Tubulin polymerization-promoting protein (Tppp) in Mus musculus

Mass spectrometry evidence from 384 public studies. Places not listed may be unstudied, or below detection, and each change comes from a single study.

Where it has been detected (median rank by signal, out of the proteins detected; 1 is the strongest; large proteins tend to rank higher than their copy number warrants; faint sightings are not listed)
- cortical GFP-negative cells: #89 of 3900 (2 studies, 43 to 140)
- cortex: #72 of 2500 (5 studies, 36 to 260)
- forebrain: #110 of 4700 (2 studies, 87 to 140)
- striatum: #120 of 4700 (11 studies, middle half 76 to 210)
- midbrain: #130 of 5100 (1 study)
- hippocampal CA pyramidal cell layer: #110 of 3800 (1 study)
- circle of Willis: #120 of 4000 (1 study)
- motor cortex: #91 of 2100 (1 study)
- hypothalamus: #120 of 3600 (10 studies, middle half 95 to 250)
- frontal cortex: #150 of 4200 (3 studies, 86 to 290)
- femur: #190 of 6200 (1 study)
- corpus callosum: #180 of 5100 (2 studies, 120 to 220)
- medial prefrontal cortex: #120 of 2400 (1 study)
- brainstem: #180 of 5000 (2 studies, 37 to 320)
- brain: #170 of 4400 (48 studies, middle half 120 to 340)
- dentate gyrus: #160 of 3800 (2 studies, 130 to 200)
- dentate gyrus granule cell layer: #160 of 3700 (1 study)
- forebrain excitatory neurons: #190 of 4700 (1 study)
- spinal cord: #160 of 3300 (6 studies, 120 to 240)
- hippocampus: #180 of 4000 (49 studies, middle half 140 to 270)
- cerebral cortex: #200 of 4500 (15 studies, middle half 140 to 430)
- thalamus: #220 of 5200 (2 studies, 200 to 240)
- somatosensory cortex: #68 of 250 (1 study)
- nucleus accumbens: #190 of 1700 (4 studies, 160 to 300)
- ventral mesencephalon: #180 of 1500 (1 study)
- prefrontal cortex: #360 of 5600 (4 studies, 270 to 440)
- inhibitory forebrain neurons: #300 of 3800 (1 study)
- ventral tegmental area: #280 of 3200 (1 study)
- medial forebrain bundle: #200 of 1500 (1 study)
- olfactory bulb: #310 of 3600 (3 studies, 120 to 580)
- caudate putamen: #200 of 1500 (1 study)
- astrocytes: #420 of 6200 (1 study)
- hippocampal graft (Homo sapiens with Mus musculus): #580 of 7600 (1 study)
- cultured hippocampal neurons: #470 of 4400 (1 study)
- Purkinje cells: #390 of 2600 (1 study)
- cerebellum: #450 of 3400 (13 studies, middle half 210 to 580)
- visceral adipose tissue: #610 of 6300 (2 studies, 400 to 830)
- microglia: #630 of 6100 (8 studies, middle half 460 to 810)
- retina: #720 of 3800 (14 studies, middle half 600 to 1100)
- neural retina: #1000 of 6200 (2 studies, 840 to 1300)
- hippocampal neurons: #1200 of 7300 (2 studies, 890 to 1500)
- primary neurons: #1400 of 9200 (1 study)
- large intestine: #1200 of 7300 (1 study)
- suprachiasmatic nucleus: #580 of 1500 (1 study)
- mixed forebrain culture: #890 of 3300 (1 study)
- left atrium: #1200 of 5500 (1 study)
- subcutaneous adipose tissue: #1300 of 6200 (2 studies, 790 to 1800)
- right atrium: #1300 of 5500 (1 study)
- peripheral nerve: #1000 of 2900 (1 study)
- brown adipose tissue: #1300 of 4700 (8 studies, middle half 960 to 1900)
- hippocampal slice culture: #820 of 1800 (1 study)
- cortico-hippocampal neurons: #1200 of 3800 (1 study)
- gonadal adipose tissue: #1600 of 6400 (1 study)
- paw skin: #1700 of 6900 (2 studies, 1500 to 1900)
- right ventricle: #1500 of 4900 (3 studies, 1300 to 2400)
- pancreas: #1900 of 7400 (2 studies, 1800 to 2100)
- intestine: #2000 of 7600 (3 studies, 1900 to 2400)
- cecal submucosal edema: #1000 of 2100 (1 study)
- cecum: #1600 of 4200 (1 study)
- adipose tissue: #2100 of 6500 (1 study)
- left ventricle: #1800 of 4900 (4 studies, 1300 to 2600)
- brain endothelial cells: #1800 of 4900 (4 studies, 1500 to 2100)
- muscle: #1600 of 3500 (1 study)
- cerebrospinal fluid: #1200 of 1800 (1 study)
- epididymal white adipose tissue: #2000 of 5500 (4 studies, 1700 to 2300)
- type II pneumocytes: #1100 of 1600 (1 study)
- stomach: #2500 of 7700 (3 studies, 2400 to 3000)
- sciatic nerve: #2300 of 6400 (5 studies, 1900 to 3600)
- kidney glomerulus: #2700 of 8800 (1 study)
- distal colon: #2300 of 6000 (1 study)
- skeletal muscle: #1800 of 3800 (9 studies, middle half 1700 to 2100)
- lung tumor: #2200 of 5500 (1 study)
- lung: #2300 of 5800 (17 studies, middle half 1700 to 3100)
- heart: #2000 of 4600 (17 studies, middle half 1600 to 2300)
- gastrocnemius muscle: #2100 of 4700 (2 studies, 1600 to 2500)
- cortical neurons: #2500 of 6000 (5 studies, 750 to 4000)
- primary hepatocytes: #2300 of 4900 (2 studies, 1800 to 2900)
- proximal colon: #2600 of 5900 (1 study)
- muscle-tendon junction: #2000 of 3400 (1 study)
- forepaw: #2000 of 3500 (1 study)
- tibialis anterior muscle: #1800 of 2800 (1 study)
- splenic red pulp macrophages: #2800 of 6400 (1 study)
- quadriceps muscle: #2300 of 4200 (2 studies, 2200 to 2500)
- cardiomyocytes: #2700 of 5800 (2 studies, 2700 to 2800)
- heart left ventricle: #2500 of 4700 (2 studies, 1900 to 3100)
- cultured microglia: #3100 of 7000 (1 study)
- colon: #3000 of 6100 (6 studies, 1500 to 4500)
- colon epithelial cells: #3200 of 6800 (3 studies, 2200 to 4900)
- alveolar macrophages: #2500 of 4000 (1 study)
- liver: #3000 of 5700 (40 studies, middle half 2600 to 3700)
- thymus: #3500 of 7900 (2 studies, 3300 to 3700)
- lung neutrophils: #2400 of 3800 (1 study)
- dorsal root ganglion: #3500 of 7900 (3 studies, 1600 to 6200)
- peritoneal exudate cells: #2700 of 4700 (1 study)
- submandibular gland: #2400 of 3600 (1 study)
- subcutaneous white adipose tissue: #3200 of 6100 (3 studies, 2600 to 3700)
- intestinal crypts: #2600 of 4100 (1 study)
- diaphragm: #3300 of 6100 (1 study)
- ileum: #3400 of 6100 (1 study)
- thoracic aorta: #3900 of 7900 (1 study)
- spinal cord stem cell cultures: #3900 of 7700 (1 study)
- aorta: #3100 of 4800 (1 study)
- small intestine: #3500 of 6000 (2 studies, 2400 to 4500)
- soleus muscle: #3100 of 4500 (4 studies, 1000 to 3300)
- neuroblastoma tumor: #4200 of 8200 (2 studies, 2900 to 5500)
- liver sinusoidal endothelial cells: #3800 of 6500 (1 study)
- spleen: #4300 of 8100 (5 studies, 3000 to 5400)
- peritoneal macrophages: #4300 of 6800 (1 study)
- kidney tubules: #4500 of 6600 (1 study)
- glomeruli: #5500 of 9700 (1 study)

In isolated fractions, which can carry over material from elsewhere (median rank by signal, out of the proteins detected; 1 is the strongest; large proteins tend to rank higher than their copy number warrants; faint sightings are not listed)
- hippocampus, soluble fraction: #39 of 1500 (1 study)
- striatum, synaptosomes: #120 of 7800 (1 study)
- cerebral cortex, synaptic fraction: #64 of 1700 (1 study)
- brain and spinal cord, myelin: #110 of 4400 (1 study)
- striatum, crude synaptosomes: #49 of 830 (1 study)
- cerebral cortex, cytosol: #200 of 8200 (1 study)
- inferior colliculus, synaptosome-enriched P2 fraction: #150 of 4700 (1 study)
- hippocampus, cytosol: #190 of 7800 (1 study)
- frontal cortex, synaptosomes: #130 of 2800 (1 study)
- brain, synaptoneurosomes: #200 of 4300 (1 study)
- cortical neuron neurites, neurites: #200 of 4500 (1 study)
- brain, myelin: #90 of 640 (5 studies, 32 to 170)
- cerebral cortex, synaptosomes: #340 of 6400 (2 studies, 140 to 540)
- hippocampus, synaptic membranes: #230 of 2900 (1 study)
- striatum, synaptic membranes: #220 of 2700 (2 studies, 160 to 280)
- hippocampus, synaptosomes: #280 of 3900 (6 studies, 130 to 590)
- prefrontal cortex, synaptic membranes: #250 of 3100 (1 study)
- synaptosomes: #250 of 2300 (2 studies, 240 to 260)
- brain, mitochondria: #250 of 2400 (3 studies, 220 to 340)
- brain, synaptic vesicles: #310 of 3100 (1 study)
- hippocampus, P2 membrane fraction: #320 of 2900 (1 study)
- cerebral cortex, synaptoneurosomes: #480 of 5500 (2 studies, 170 to 790)
- brain, extracellular vesicles: #280 of 1700 (4 studies, 170 to 730)
- cerebellum, synaptic membranes: #370 of 3000 (1 study)
- brain, membranes: #420 of 3700 (4 studies, 100 to 830)
- brain, nucleus: #300 of 1600 (2 studies, 20 to 570)
- striatum synaptosomes, synaptosomes: #380 of 2500 (1 study)
- brain, synaptosomes: #340 of 1800 (1 study)
- cortical neurons, membranes: #360 of 2100 (1 study)
- spinal cord, insoluble fraction: #540 of 3800 (1 study)
- cortical neuron soma, soma: #670 of 5800 (1 study)
- hippocampus, FACS-sorted mossy fiber synaptosomes: #520 of 2400 (1 study)
- brain microvessels, microvascular fragments: #1900 of 9100 (1 study)
- heart left ventricle, soluble fraction: #1600 of 5500 (1 study)

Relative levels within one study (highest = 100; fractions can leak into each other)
- left atrium 100, right atrium 97, right ventricle 76, left ventricle 50
- telencephalon 100, cerebellum 63, liver 39, spleen 38, down to lung 33
- brain 100, liver 6, kidney 4
- microglia 100, cultured microglia 5
- brain 100, liver 14, kidney 6
- brain 100, large intestine 10, gonadal adipose tissue 8, lung 7, down to kidney 1
- dorsal spinal cord 100, dorsal root ganglion 5, paw skin 4, sciatic nerve 4
- septum 100, striatum 89, tectum 80, hippocampus 76, down to cerebellum 49

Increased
- Fa2h knockout vs wild type, at 13 months of age, in myelin purified from brains of mice: 1.5x (n=3)
- aged vs postnatal day 25, in brain of mice: 2.3x (n=3)
- 4 weeks vs 1 week of age, in brain of C57BL/6J mice: 12x (n=9)
- 3 months vs 1 month old, wild type, in crude synaptic vesicle fraction from brains of mice: 1.8x (n=3)
- 10 months vs 1 month old, wild type, in crude synaptic vesicle fraction from brains of mice: 2x (n=3)
- high-fat diet vs normal chow diet, in liver of mice: 1.6x (n=8)
- 450 mOsm/l medium vs 350 mOsm/l control, both at 37 °C, in quiescent primary lung fibroblasts from mice, grown to confluence in culture: 1.8x (n=2)
- E15.5 vs E14, in neocortex lysate of CD-1 mice: 1.9x (n=3)
- P0 vs E17, in neocortex lysate of CD-1 mice: 1.9x (n=3)
- 4 weeks vs 1 week of age, in spleen of C57BL/6J mice: 1.9x (n=10)
- cold (5 °C) vs thermoneutral (30 °C), 3 weeks, in subcutaneous white adipose tissue of male C57BL/6J mice: 1.7x (n=5)

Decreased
- wild-type C. rodentium-attached cells (6 dpi) vs uninfected, in EpCAM+ colonic epithelial cells sorted from distal colon of C57BL/6 mice: 8.8x (n=3)
- CRM12 C. rodentium-attached cells (6 dpi) vs uninfected, in EpCAM+ colonic epithelial cells sorted from distal colon of C57BL/6 mice: 7.6x (n=3)
- treated vs untreated, in distal colon of mice: 2.2x (n=8)
- heterozygous Chchd10 mutant knock-in vs wild type, in heart tissue of mice: 1.6x (n=4)
- cardiac-specific Cox10 knockout vs wild type, in heart of young mice: 4.8x (n=5)
- Rbm20 R636Q knock-in vs wild type, in NP-40 soluble fraction of left ventricles of 14-17 week old mice: 1.6x (n=6)
- wild-type Citrobacter rodentium infection vs uninfected, in intestinal epithelial cells isolated from the colon of mice: 2x (n=2)
- CCl4 vs olive oil control, in liver of male C57BL/6 mice: 1.7x (n=3)
- liver-specific Lonp1 knockout vs wild type, in liver of mice: 2.3x (n=3)
- hepatocyte-specific Atg7 knockout vs control, in cytoplasmic fraction of livers from 3-month-old C57BL/6 mice: 6.1x
- bleomycin (21 days) vs PBS, in wild type, in lung of adult C57BL/6J mice: 1.4x (n=3)
- APP NL-G-F knock-in vs wild type, 12 months old, in CD11b-positive microglia isolated from cerebrum of mice: 1.9x (n=3)
- 24 h 2D culture of primary hepatocytes vs whole liver, in primary hepatocytes isolated from liver of adult male C57BL/6NTac mice and 2D-cultured vs liver of adult male C57BL/6NTac mice: 3.6x (n=8)
- treated vs untreated, in proximal colon of mice: 1.8x (n=8)
- Pkp2 conditional knockout vs control, in right ventricle of mice: 1.4x (n=5)
- imiquimod with vehicle gel vs vehicle gel only, in back skin of adult mice: 1.9x (n=6)
- zygotene vs leptotene spermatocytes, in sorted male germ cells from mouse testis: 1.8x (n=3)
- R6/2 vs non-carrier, both with astrocyte-targeted ZFP, in striatum of mice: 1.5x (n=3)
- glutamatergic neuron-specific Fbxo7 knockout vs wild type, in synaptic membrane fraction from striatum of mice: 1.6x (n=3)

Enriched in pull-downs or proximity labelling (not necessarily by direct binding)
- TH-Cre;Rosa26-TurboID biotinylated-protein pull-down vs wild-type without TurboID, in streptavidin pull-downs from brainstem of adult mice: 2.1x (n=3)
- PSD95-FLAG pull-down vs no-FLAG control, in anti-FLAG pull-downs from hippocampus of P150 mice: quantified only in P150 hippocampus WT (n=3)

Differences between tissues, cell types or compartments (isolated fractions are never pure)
- brain capillary fraction vs whole brain lysate, in Mus musculus: 7.1x lower (n=4)
- isolated brain endothelial cells vs full brain tissue, in Mus musculus: 17x lower (n=4)
- GFP-positive interneurons vs GFP-negative cells, both from sham mice, in Mus musculus: 1.9x lower (n=6)
- GFP-positive interneurons vs GFP-negative cells, both sham, in Mus musculus: 2.5x lower (n=6)
- cTECs vs mTECs, in Mus musculus: 1.5x higher (n=3)
- dorsal spinal cord vs dorsal root ganglia, in Mus musculus: 17x higher (n=6)
- kidney vs brain, in Mus musculus: 23x lower (n=2)
- kidney vs brain, in Mus musculus: 18x lower (n=2)
- kidney vs liver, ZT4, in Mus musculus nuclear extract: 1.9x lower (n=3)
- kidney vs liver, ZT7, in Mus musculus nuclear extract: 3.4x lower (n=3)
- kidney vs liver, ZT10, in Mus musculus nuclear extract: 2.6x lower (n=3)
- left atrium vs left ventricle, in heart tissue of mice: 2x higher (n=3)
- liver vs brain, in Mus musculus: 17x lower (n=2)
- liver vs brain, in Mus musculus: 7.1x lower (n=2)
- telencephalon vs cerebellum, in Mus musculus: 1.5x higher (n=4)

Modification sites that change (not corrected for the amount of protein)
- S151 phosphorylation (Q7TQD2): high KCl (56 mM, 5 min) vs low KCl (5.6 mM, 5 min), in cultured hippocampal neurons from mouse embryos (DIV21): 2.8x higher (n=4)
- S158 phosphorylation (Q7TQD2): P301S (PS19) tauopathy model vs wild type, in brain (anterior left hemisphere) of mice: 2.2x higher (n=4)
- S159 phosphorylation (Q7TQD2): P301S (PS19) tauopathy model vs wild type, in brain (anterior left hemisphere) of mice: 3.7x higher (n=4)
- S159 phosphorylation (Q7TQD2): enalapril and metoprolol vs saline, in sham-operated mice, in left ventricle tissue of adult mice: 3.8x higher (n=6)
- S159 phosphorylation (Q7TQD2): high KCl (56 mM, 5 min) vs low KCl (5.6 mM, 5 min), in cultured hippocampal neurons from mouse embryos (DIV21): 1.7x lower (n=4)
- S174 phosphorylation (Q7TQD2): TrkC D240A;D242A knock-in vs wild type, in cortex of 4-6 week-old mice: 1.5x higher (n=4)
- S174 phosphorylation (Q7TQD2): TrkC D240A;D242A knock-in vs wild type, in hippocampus of 4-week-old mice: 1.4x higher (n=4)
- S182 phosphorylation (Q7TQD2): TrkC D240A;D242A knock-in vs wild type, in cortex of 4-6 week-old mice: 1.5x higher (n=4)
- S19 phosphorylation (Q7TQD2): high KCl (56 mM, 5 min) vs low KCl (5.6 mM, 5 min), in cultured hippocampal neurons from mouse embryos (DIV21): 1.9x lower (n=4)
- S19 phosphorylation (Q7TQD2): long-acting glucagon analogue vs vehicle, chow diet, in liver of mice: 2.3x lower (n=4)
- S31 phosphorylation (Q7TQD2): TrkC D240A;D242A knock-in vs wild type, in cortex of 4-6 week-old mice: 1.6x lower (n=4)
- S31 phosphorylation (Q7TQD2): 450 mOsm/l medium vs 350 mOsm/l control, both at 37 °C, in quiescent primary lung fibroblasts from mice, grown to confluence in culture: 1.7x higher (n=2)
- S31 phosphorylation (Q7TQD2): compound 258 (2 h) vs vehicle (2 h), in muscle bundles of mice: 2x higher (n=5)
- S34 phosphorylation (Q7TQD2): chronic insulin vs untreated, both insulin-stimulated, in mouse 3T3-L1 adipocytes differentiated in culture: 2.4x lower (n=4)
- S34 phosphorylation (Q7TQD2): TNF vs untreated, both insulin-stimulated, in mouse 3T3-L1 adipocytes differentiated in culture: 2.5x lower (n=4)
- T15 and/or S19 phosphorylation (Q7TQD2): dexamethasone vs untreated, both unstimulated, in mouse 3T3-L1 adipocytes differentiated in culture: 2.7x lower (n=4)
- T15 and/or S19 phosphorylation (Q7TQD2): 450 mOsm/l medium vs 350 mOsm/l control, both at 37 °C, in quiescent primary lung fibroblasts from mice, grown to confluence in culture: 1.4x higher (n=2)
- T15 and/or S19 phosphorylation (Q7TQD2): 32 °C vs 37 °C, both in 350 mOsm/l medium, in quiescent primary lung fibroblasts from mice, grown to confluence in culture: 1.8x lower (n=2)